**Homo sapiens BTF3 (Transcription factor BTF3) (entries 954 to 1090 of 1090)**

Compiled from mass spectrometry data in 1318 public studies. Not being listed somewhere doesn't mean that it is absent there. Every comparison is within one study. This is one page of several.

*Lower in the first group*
human LNCaP prostate cancer cells vs human RWPE-1 benign prostate epithelial cells | LNCaP prostate cancer cells vs benign RWPE-1 cells, both in MEM | 2x (n=3)
human LNCaP cells | compound T (48 h) vs DMSO | 1.9x (n=3)
human LUHMES cells differentiated towards neurons in culture | day 15 of differentiation vs day 0, wild type | 2.7x (n=3)
human MCF7 breast cancer cells | STARD7 shRNA knockdown vs control shRNA | 1.5x (n=3)
human MCF7 breast cancer cells | long-term estrogen deprivation vs parental regular medium | 1.7x (n=3)
human MDA-MB-231 breast cancer cells | palbociclib (7 days) vs DMSO, in serum-containing medium | 2.3x (n=2)
human MDA-MB-231 breast cancer cells | palbociclib (7 days) vs DMSO, serum-free medium for the last 24 h | 1.7x (n=3)
serum-free culture medium of human MDA-MB-231 breast cancer cells | palbociclib (7 days) vs DMSO | 1.6x (n=3)
human MDA-MB-231 breast cancer cells | Melbourne Medium vs conventional DMEM, both in 2D culture | 2x (n=4)
human MDA-MB-231 triple-negative breast cancer cells | radioresistant vs parental (radiosensitive) | 1.5x (n=3)
human MIA PaCa-2 pancreatic cancer cells | JPH203 vs untreated | 1.4x (n=3)
human iPSC-derived patterned motor neurons | differentiation time point 10 vs time point 1 | 3.5x (n=2)
human NCI-H660 cells | compound T (48 h) vs DMSO | 2.1x (n=3)
3D neural stem cell spheroids derived from human SBAD2 iPSCs by neural induction vs human SBAD2 induced pluripotent stem cells | day 21 neural stem cells vs day 0 iPSCs | 2.9x (n=5)
human PANC-1 pancreatic cancer cells | PRLX-93936 (500 nM, 10 h) vs DMSO | 1.6x (n=3)
human PaTu-8902 pancreatic cancer cells | 5 uM brequinar (24 h) vs DMSO | 1.3x (n=3)
human PaTu-8902 pancreatic cancer cells | 500 nM brequinar (7 days) vs DMSO | 2.7x (n=3)
human PaTu-8902 pancreatic cancer cells | 5 uM brequinar (7 days) vs DMSO | 3.4x (n=3)
human PaTu-8988T pancreatic cancer cells | 500 nM brequinar (24 h) vs DMSO | 1.3x (n=3)
human PaTu-8988T pancreatic cancer cells | 5 uM brequinar (24 h) vs DMSO | 1.6x (n=3)
human PC3 prostate cancer cells vs human RWPE-1 benign prostate epithelial cells | PC3 prostate cancer cells vs benign RWPE-1 cells, both in MEM | 2.3x (n=3)
human PC3 cells | compound T (48 h) vs DMSO | 1.7x (n=3)
human ReNcell neural stem cells differentiated into neurons | day 3 vs day 0 of neuronal induction, 2D culture | 2.1x (n=2)
human ReNcell neural stem cells differentiated into neurons | day 8 vs day 0 of neuronal induction, 2D culture | 2.5x (n=2)
human ReNcell neural stem cells differentiated into neurons | day 18 vs day 0 of neuronal induction, 2D culture | 2.6x (n=2)
human ReNcell neural stem cells differentiated into neurons | day 3 vs day 0 of neuronal induction, 3D culture | 1.7x (n=2); this study has 2 more such comparisons
human RPE1 cells arrested in G1 with palbociclib | palbociclib 6 days vs 2 days | 1.5x (n=3)
human SEM B-cell acute lymphoblastic leukemia cells carrying an auxin-inducible degron on CTCF | CTCF degradation by IAA (48 h) vs untreated | 1.3x (n=3)
in vitro differentiated human SGBS adipocytes | 10 µM TBBPA vs DMSO (4 days) | 1.7x (n=4)
in vitro differentiated human SGBS adipocytes | 10 µM TCBPA vs DMSO (4 days) | 1.7x (n=4)
human SH-SY5Y neuroblastoma cells | heterozygous USP7 knockout vs wild type, differentiated | 1.7x (n=3)
human SH-SY5Y neuroblastoma cells | differentiated vs undifferentiated, wild type | 2.1x (n=3)
human SH-SY5Y neuroblastoma cells | retinoic acid in 10% FBS for 6 days vs undifferentiated | 2.1x (n=3)
human SH-SY5Y neuroblastoma cells | retinoic acid then retinoic acid plus TPA in 10% FBS for 6 days vs undifferentiated | 2.1x (n=3)
human SH-SY5Y neuroblastoma cells | retinoic acid in 3% FBS for 6 days vs undifferentiated | 1.6x (n=3)
human SH-SY5Y neuroblastoma cells | retinoic acid then retinoic acid plus TPA in 3% FBS for 6 days vs undifferentiated | 1.8x (n=3)
human SH-SY5Y neuroblastoma cells | differentiation for 10 days vs undifferentiated, wild type | 1.5x (n=3)
sonicate fluid from arthroplasty components removed at revision surgery from people | periprosthetic joint infection vs non-infectious arthroplasty failure | 3.3x (n=24)
human pluripotent stem cells differentiating into cerebral organoids | 8 days vs 0 min of differentiation | 1.5x (n=4)
patient-derived SU-DIPGXIII diffuse midline glioma cells | FB23-2 (8 µM, 24 h) vs DMSO | 2x (n=3)
human SW620 colorectal cancer cells | oxaliplatin vs untreated, both with scramble siRNA | 4.7x (n=3)
human SW620 colorectal cancer cells | oxaliplatin vs untreated, both with OGT knockdown | 3.5x (n=3)
intact dorsal forebrain-enriched telencephalic organoids grown from human H9 embryonic stem cells | day 90 vs day 60 | 1.3x (n=3)
undifferentiated human THP-1 monocytic cells | 20 nm ammonium gold nanoparticles (15 µg/mL, 24 h) vs untreated | 1.9x (n=3)
PMA-differentiated human THP-1 macrophages vs human THP-1 cells | PMA-differentiated M0 macrophages vs undifferentiated THP-1 monocytes | 1.7x (n=3)
XRNAX interphase extracts from KSHV-infected human TREx-BCBL1-RTA cells | lytic reactivation vs latent, both UV-crosslinked | 2.2x (n=2)
human U1 promonocytic cells latently infected with HIV-1 | DON vs untreated | 1.6x (n=3)
human U1 promonocytic cells latently infected with HIV-1 | DON plus prostratin vs untreated | 1.6x (n=3)
human U251 glioblastoma cells under continuous temozolomide treatment | temozolomide for 3 days vs untreated | 1.5x (n=5)
human U251 glioblastoma cells under continuous temozolomide treatment | temozolomide for 6 days vs untreated | 1.5x (n=5)
human U937 promonocytic cells | DON vs untreated | 1.9x (n=3)
human U937 promonocytic cells | DON plus prostratin vs untreated | 2.1x (n=3)
human WaGa Merkel cell carcinoma cells | TA shRNA knockdown vs no knockdown, both with doxycycline for 9 days | 1.9x (n=3)

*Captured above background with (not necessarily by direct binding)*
biotinylated RNA pull-downs from human aortic smooth muscle cell lysate | NUDT6 lncRNA pull-down vs control RNA pull-down | 2.3x (n=6)
affinity purifications from human cells expressing SARS-CoV-2 Nsp1 | Nsp1 pull-down vs control pull-down | quantified only in Nsp1 (n=3)
streptavidin pull-downs of biotinylated proteins from human cells expressing TurboID constructs | TurboID-KCNK3 pull-down vs YFP or empty-vector control | 4.5x (n=4)
streptavidin pull-downs of biotinylated proteins from cultured human epithelial cells expressing BioID2 constructs | BioID2-CRBN pull-down vs control | 5.5x (n=5)
UV-crosslinked human HCT116 cells, RNA-crosslinked proteins released by targeted RNase H digestion | RNase H digestion of 28S rRNA vs no RNase H | 2.8x (n=5)
UV-crosslinked human HCT116 cells, RNA-crosslinked proteins released by targeted RNase H digestion | RNase H digestion of full-length 45S rRNA vs no RNase H | 7.9x (n=4)
BirA*-FLAG bait BioID streptavidin pull-downs from human Flp-In T-REx 293 cells | Kir2.1 Δ314-315 mutant BioID vs transmembrane control BioID | 69x (n=3)
streptavidin pull-downs of biotinylated proteins from human HEK293 cells | TurboID-CFTR WT pull-down vs non-transfected cells | quantified only in TurboID-CFTR WT (n=4)
streptavidin pull-downs of biotinylated proteins from human HEK293 Flp-In T-REx cells | BioID2-RPA1 pull-down vs parental cells without bait, untreated | quantified only in RPA1 untreated (n=3)
streptavidin pull-downs of biotinylated proteins from human HEK293 Flp-In T-REx cells | BioID2-RPA3 pull-down vs parental cells without bait, untreated | quantified only in RPA3 untreated (n=3)
anti-ADAR1 pull-downs from human Flp-In T-REx 293 cells vs anti-IgG pull-downs from human Flp-In T-REx 293 cells | anti-ADAR1 IP vs IgG IP | quantified only in ADAR1 IP (n=6)
pull-downs with recombinant AMP-Rlig1 from lysates of human HEK293 Rlig1-knockout cells vs pull-downs with beads alone from lysates of human HEK293 Rlig1-knockout cells | AMP-Rlig1 pull-down vs bead control, unstressed cells | 7.6x (n=3)
pull-downs with recombinant AMP-Rlig1 from lysates of human HEK293 Rlig1-knockout cells vs pull-downs with beads alone from lysates of human HEK293 Rlig1-knockout cells | AMP-Rlig1 pull-down vs bead control, menadione-treated cells | 8.7x (n=3)
pull-downs with recombinant K57A-Rlig1 from lysates of human HEK293 Rlig1-knockout cells vs pull-downs with beads alone from lysates of human HEK293 Rlig1-knockout cells | K57A-Rlig1 pull-down vs bead control, menadione-treated cells | 2.9x (n=3)
acyl-biotin exchange streptavidin pull-downs from human HEK293 cells | hydroxylamine-treated (S-palmitoylated protein enrichment) vs no hydroxylamine control | 72x (n=4)
streptavidin pull-downs of biotinylated proteins from human HEK293 Flp-In cells expressing TurboID-RNF10 vs streptavidin pull-downs of biotinylated proteins from human HEK293 Flp-In cells expressing TurboID-eGFP | TurboID-RNF10 (24 h) pull-down vs TurboID-eGFP (6 h induction) pull-down | 3.3x (n=3)
immunoprecipitates from Dicer-knockout HEK293T cells stably expressing FLAG-HA-tagged human DICER | anti-HA DICER IP vs anti-MYC control IP, both mock-infected | quantified only in DICER IP mock (n=3, technical repeats)
streptavidin pull-downs of biotinylated proteins from human HEK-293T cells expressing BioID2 | BioID2-MAP4K4 (N-terminal fusion) pull-down vs BioID2 alone | 8.7x (n=3)
streptavidin pull-downs of biotinylated proteins from human HEK293T cells | APEX2-HspB2 with equimolar HspB3 vs APEX2-NLS control | 2.3x (n=2)
BioID2 streptavidin pull-downs from human HEK293T cells | BioID2-LRRK2 pull-down vs BioID2 tag alone | 4.1x (n=9)
streptavidin pull-downs of biotin-labelled proteins from MALT1-knockout Jurkat cells reconstituted with UltraID constructs | UltraID-MALT1 wild type vs UltraID-P2A-MALT1 control | quantified only in UltraID-MALT1 wt (n=3)
streptavidin pull-downs of biotinylated proteins from human MCF-10A breast epithelial cells stably expressing BioID fusions | NEK5-BioID pull-down vs empty-vector BioID | 2.1x (n=3)
RIME pull-downs from human MCF-7 cells | TRIM24 pull-down vs IgG | quantified only in MCF-7 TRIM24 (n=4)
RIME pull-downs from human MCF-7 cells | ERα pull-down vs IgG, both DMSO-treated | quantified only in ER DMSO (n=4)
RIME pull-downs from human OCI-Ly7 lymphoma cells | anti-BCOR pull-down vs rabbit IgG, DMSO-treated cells | 2.3x (n=4)
immunoprecipitates from oocyte-like cells differentiated from human H9 embryonic stem cells with BMP4 and BOLL overexpression | anti-BOLL pull-down vs IgG control pull-down | 7x (n=2)
affinity purifications from human OVCAR5 cells | PPP4R3A-Venus vs Venus alone, V5 control cells, untreated | quantified only in V5 R3A (n=3)
anti-ITM2B immunoprecipitates from post-mortem human retina | mouse anti-ITM2B pull-down vs mouse IgG control | 7.8x (n=3, technical repeats)
anti-EVI1 RIME pull-downs from human UCSD/AML1 cells | EVI1 pull-down vs IgG control | quantified only in EVI1 pull-down (n=2)

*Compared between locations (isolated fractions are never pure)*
washed milk fat globules from human breast milk | milk fat globule membrane fraction vs intact milk fat globules | 3.2x lower (n=12)
Homo sapiens CD4+ T cells | nucleus vs cytosol, resting cells | 4.3x lower (n=3)
Homo sapiens CD4+ T cells | membrane/organelle fraction vs cytosol, resting cells | 3.3x lower (n=3)
conditioned medium of human DiFi colorectal cancer cells | supermeres vs extracellular vesicle pellet, 2D culture | quantified only in Supermere 2D (n=3)
Homo sapiens | fibroblasts vs embryonic stem cells | 1.6x lower (n=3)
Homo sapiens | fibroblasts vs iPSCs | 1.4x lower (n=3)
Homo sapiens | foreskin fibroblasts vs H9 embryonic stem cells | 1.3x lower (n=3)
Homo sapiens | foreskin fibroblasts vs HS980 embryonic stem cells | 1.4x lower (n=3)
Homo sapiens foreskin fibroblasts | nuclear vs cytoplasmic fraction, mock-infected | 6.5x lower (n=3)
Homo sapiens HEK293F cells | nuclear fraction vs cytoplasmic fraction | 4.3x lower (n=4)
human HEK293T cells expressing cleavable epitope-tagged SEC61b | microsomes vs cell lysate | 1.3x lower (n=3)
Homo sapiens | Huh-7 Lunet hepatoma cells vs HEK293 cells | 1.9x lower (n=4)
extracellular vesicles from conditioned medium of human Jurkat cells | 100,000 g pellet vs 10,000 g pellet | 1.9x lower (n=3)
Homo sapiens | KURAMOCHI vs OVSAHO cells | 2.4x lower (n=6)
Homo sapiens | KURAMOCHI vs NIHOVCAR3 cells | 2.9x lower (n=6)
Homo sapiens | liver sinusoidal endothelial cells vs hepatocytes | 4.4x higher (n=3)
Homo sapiens | low-density vs normal-density neutrophils, both from G-CSF-treated donors | 4.4x higher (n=6)
human neural stem cells | nucleus vs whole cell input | 3x lower (n=4)
human neural stem cells | nucleus vs cytosol | 2.7x lower (n=4)
Homo sapiens | islets vs exocrine tissue, non-pregnant | 1.7x lower (n=6)
Homo sapiens | PC3 vs 22RV1 cells, both vehicle controls in full medium | 1.9x lower (n=2)
Homo sapiens | skull vs pelvis | 1.7x lower (n=15)
human SW480 colorectal cancer cells | large extracellular vesicles vs cell lysate | 9.2x lower (n=3)
human SW480 colorectal cancer cells | small membrane-bound remnants vs cell lysate | 4.3x lower (n=3)
human SW620 colorectal cancer cells | large extracellular vesicles vs cell lysate | 15x lower (n=3)
human SW620 colorectal cancer cells | small membrane-bound remnants vs cell lysate | 6x lower (n=3)
Homo sapiens trophectoderm stem cells | extracellular vesicles vs whole cell lysate | 2.4x lower (n=6)

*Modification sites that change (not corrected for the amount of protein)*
K54 acetylation (P20290): human HAP1 cells | HDAC3 knockout with catalytically inactive HDAC3 vs wild type | 1.5x lower (n=3)
K86 acetylation (P20290): human HAP1 cells | HDAC3 knockout with catalytically inactive HDAC3 vs wild type | 1.4x lower (n=3)
S158 phosphorylation (P20290): human cardiac myocytes (HCM) in culture | 10% serum (10 min) vs untreated | 1.6x lower (n=4)
S158 phosphorylation (P20290): human U251 glioblastoma cells | 10 µM ALGERNON (72 h) vs untreated | 1.8x lower (n=4)
S173 phosphorylation (P20290): human HaCaT cells | 10% serum (10 min) vs untreated | 4.3x higher (n=4)
S173 phosphorylation (P20290): human hepatocellular carcinoma cells, phosphopeptide-enriched | glucagon vs vehicle | 8.3x higher (n=4)
S173 phosphorylation (P20290): human OVCAR5 ovarian cancer cells | cisplatin for 24 h vs untreated, V5-CT45 cells | quantified only in CT45 untreated (n=4)
S173 phosphorylation (P20290): human retinal pigment epithelial cells | USP7 inhibitor (2 h) vs untreated | 1.4x higher (n=3)
S173 phosphorylation (P20290): human retinal pigment epithelial cells | okadaic acid vs untreated | 2.8x higher (n=3)
S201 phosphorylation (P20290): human HCT116 cells | Salmonella infection (30 min) vs uninfected | 1.7x lower (n=3)
S201 phosphorylation (P20290): human HCT116 cells | Salmonella infection (2 h) vs uninfected | 1.7x lower (n=3)
S201 phosphorylation (P20290): human OVCAR5 ovarian cancer cells | cisplatin for 24 h vs untreated, V5 control cells | 2.4x lower (n=4)
S201 phosphorylation (P20290): human OVCAR5 ovarian cancer cells | cisplatin for 24 h vs untreated, V5-CT45 cells | 2.8x lower (n=4)
S201 phosphorylation (P20290): human retinal pigment epithelial cells | USP7 inhibitor (2 h) vs untreated | 1.4x higher (n=3)
S201 phosphorylation (P20290): human retinal pigment epithelial cells | USP7 inhibitor (4 h) vs untreated | 1.6x higher (n=2)
S201 phosphorylation (P20290): human retinal pigment epithelial cells | okadaic acid vs untreated | 5.4x higher (n=3)
S30 phosphorylation (P20290): human HaCaT cells | 10% serum (10 min) vs untreated | 1.8x lower (n=4)
S30 phosphorylation (P20290): human HEL erythroleukemia cells carrying JAK2 V617F | YBX1 shRNA knockdown vs non-targeting shRNA | 2.8x lower (n=4)
S30 phosphorylation (P20290): human OVCAR5 ovarian cancer cells | cisplatin for 24 h vs untreated, V5 control cells | quantified only in V5 cisplatin 24h (n=4)
S30 phosphorylation (P20290): human OVCAR5 ovarian cancer cells | cisplatin for 24 h vs untreated, V5-CT45 cells | quantified only in CT45 cisplatin 24h (n=4)
S30 phosphorylation (P20290): differentiated human SGBS adipocytes at day 12 | 2 µM rosiglitazone vs solvent control | 5x higher (n=4)
T182 phosphorylation (P20290): human retinal pigment epithelial cells | okadaic acid vs untreated | 1.4x higher (n=3)
T28 phosphorylation (P20290): differentiated human SGBS adipocytes at day 12 | 2 µM rosiglitazone vs solvent control | 7.5x higher (n=4)
T28 phosphorylation (P20290): differentiated human SGBS adipocytes at day 12 vs human SGBS preadipocytes | differentiated adipocytes (solvent) vs preadipocytes | quantified only in solvent (n=4)
T69 phosphorylation (P20290): human D425 medulloblastoma cells | Prostetin (250 nM, 1 h) vs DMSO, both stimulated with bFGF | 1.5x lower (n=3)
T82 phosphorylation (P20290): human D425 medulloblastoma cells | bFGF (50 ng/ml, 5 min) vs PBS, both with DMSO pretreatment | 1.4x higher (n=3)
T82 phosphorylation (P20290): human D425 medulloblastoma cells | bFGF (50 ng/ml, 5 min) vs PBS, both with Prostetin pretreatment | 1.3x higher (n=3)
T82 phosphorylation (P20290): human D425 medulloblastoma cells | Prostetin (250 nM, 1 h) vs DMSO, both stimulated with bFGF | 1.8x lower (n=3)